Title: Rpl9, Large ribosomal subunit protein uL6, Rattus norvegicus

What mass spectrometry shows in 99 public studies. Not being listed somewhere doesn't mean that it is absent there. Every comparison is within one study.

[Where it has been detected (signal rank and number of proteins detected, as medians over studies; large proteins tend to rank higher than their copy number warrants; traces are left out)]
NR8383 cells  no. 180 of 6000 (1 study)
submandibular gland  no. 200 of 4700 (1 study)
spleen  no. 160 of 2600 (1 study)
RCS cells  no. 230 of 3400 (1 study)
INS-1 cells  no. 290 of 5000 (1 study)
lung  no. 300 of 5100 (3 studies, 280 to 560)
ovary  no. 230 of 2400 (1 study)
testis  no. 290 of 3000 (4 studies, 180 to 360)
skeletal muscle  no. 270 of 2600 (2 studies, 230 to 310)
INS-1E cells  no. 470 of 6300 (2 studies, 180 to 760)
cultured neuronal cells  no. 490 of 6300 (1 study)
primary hepatocytes  no. 290 of 2200 (1 study)
prostate  no. 400 of 3900 (1 study)
bone marrow mesenchymal stromal cells  no. 560 of 7300 (1 study)
cardiac fibroblasts  no. 350 of 2800 (1 study)
PC12 cells  no. 400 of 3600 (3 studies, 350 to 1200)
INS-1 832/13 cells  no. 380 of 3200 (1 study)
astrocytes  no. 330 of 2200 (2 studies, 170 to 490)
kidney  no. 450 of 4000 (6 studies, 290 to 590)
liver  no. 420 of 2900 (12 studies, middle half 350 to 650)
R28 cells  no. 580 of 4200 (1 study)
cardiomyocytes  no. 610 of 3500 (4 studies, 430 to 900)
heart ventricle  no. 500 of 2100 (1 study)
liver microtissues  no. 340 of 880 (1 study)
lateral septum  no. 730 of 3800 (1 study)
cortical neurons  no. 730 of 3300 (2 studies, 450 to 1000)
muscle  no. 490 of 1400 (1 study)
cardiomyocyte-neuron co-culture  no. 650 of 2500 (1 study)
blood  no. 490 of 1400 (1 study)
atrial cardiomyocytes  no. 910 of 4400 (1 study)
C6 cells  no. 450 of 1100 (2 studies, 440 to 460)
spinal cord  no. 1100 of 5500 (4 studies, 540 to 2100)
left ventricle  no. 1100 of 5400 (1 study)
heart left ventricle  no. 860 of 3300 (4 studies, 770 to 1100)
right ventricle  no. 850 of 3200 (2 studies, 600 to 1100)
heart  no. 870 of 3100 (12 studies, middle half 550 to 1400)
trigeminal ganglion  no. 1200 of 4800 (1 study)
primitive heart tube  no. 1500 of 7100 (1 study)
oligodendrocyte precursor cells  no. 1000 of 3400 (1 study)
retina  no. 470 of 690 (1 study)
right atrium  no. 1400 of 5700 (1 study)
brain  no. 1100 of 3200 (7 studies, 560 to 1700)
frontal cortex  no. 1500 of 5800 (2 studies, 1200 to 1800)
neurointermediate lobe of pituitary  no. 1800 of 7800 (1 study)
left atrium  no. 1500 of 5600 (1 study)
heart primordium  no. 1800 of 7200 (1 study)
colon  no. 900 of 1800 (1 study)
ependymal cells  no. 720 of 1100 (1 study)
hippocampus  no. 1500 of 4600 (8 studies, middle half 1200 to 1700)
cochlea  no. 990 of 2000 (1 study)
spinal dorsal horn  no. 920 of 1700 (1 study)
plantaris muscle  no. 750 of 1100 (1 study)
nucleus accumbens  no. 1700 of 5900 (2 studies, 1500 to 1900)
neocortex  no. 1300 of 3300 (1 study)
biotube graft  no. 950 of 1600 (1 study)
cerebellum molecular layer  no. 1700 of 5100 (1 study)
medial amygdala  no. 1700 of 4500 (1 study)
cerebellar white matter  no. 2000 of 4900 (1 study)

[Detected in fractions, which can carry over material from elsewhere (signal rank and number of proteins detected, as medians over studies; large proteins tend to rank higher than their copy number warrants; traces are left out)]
INS-1E cells, nucleus  no. 86 of 9300 (1 study)
INS-1E cells, membranes  no. 130 of 9300 (1 study)
spermatids, manchette  no. 180 of 1700 (1 study)
INS-1E cells, cytoplasm  no. 360 of 6800 (1 study)
liver, microsomes  no. 370 of 5400 (1 study)
L6 myoblasts, membranes  no. 450 of 6200 (1 study)
brain, synaptic vesicles  no. 460 of 3200 (1 study)
PC12 cells, culture medium  no. 530 of 1900 (1 study)
cultured neurons, membranes  no. 680 of 2300 (1 study)
cultured neuronal cells, culture medium  no. 800 of 2900 (1 study)
hippocampus, synaptoneurosomes  no. 980 of 3800 (1 study)

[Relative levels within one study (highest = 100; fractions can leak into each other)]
liver 100, spleen 68, testis 51, kidney 48, down to brain 27
fractions of INS-1E cells: nucleus 100, membranes 40, whole 29, cytoplasm 20

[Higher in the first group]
pregnancy (day 18 of gestation) vs non-pregnant — liver of adult female Wistar rats — 1.6-fold (n=7)

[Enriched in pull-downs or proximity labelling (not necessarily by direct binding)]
Lys63-ubiquitin pull-down vs control pull-down — pull-downs from primary rat cortical neuron cultures — 4.8-fold (n=3)

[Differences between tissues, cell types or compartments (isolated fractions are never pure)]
brain vs liver — Rattus norvegicus — 1.8-fold lower (n=3)
cytoplasm vs total lysate — Rattus norvegicus INS-1E cells — 1.9-fold lower (n=3)
nucleus vs total lysate — Rattus norvegicus INS-1E cells — 3.1-fold higher (n=3)
kidney vs liver — Rattus norvegicus — 1.6-fold lower (n=3)
left atrium vs left ventricle — heart tissue of rats — 1.9-fold lower (n=3)
liver vs brain — Rattus norvegicus — 3.6-fold higher (n=8, technical repeats)
lung vs kidney — Rattus norvegicus — 1.6-fold lower (n=4)
skeletal muscle vs liver, both fresh frozen — Rattus norvegicus — 3.6-fold lower (n=4)
testis vs liver, both fresh frozen — Rattus norvegicus — 2.1-fold lower (n=4)